Title: Drosophila melanogaster EndoU (Uridylate-specific endoribonuclease EndoU)

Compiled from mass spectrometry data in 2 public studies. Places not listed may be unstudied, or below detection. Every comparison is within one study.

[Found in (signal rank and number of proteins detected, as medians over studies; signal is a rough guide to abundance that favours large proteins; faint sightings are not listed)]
larva: rank 3400 of 5000 (1 study)
prepupa: rank 4200 of 6900 (1 study)

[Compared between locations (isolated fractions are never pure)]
jump muscle vs flight muscle — Drosophila melanogaster — 2.9× higher (n=2)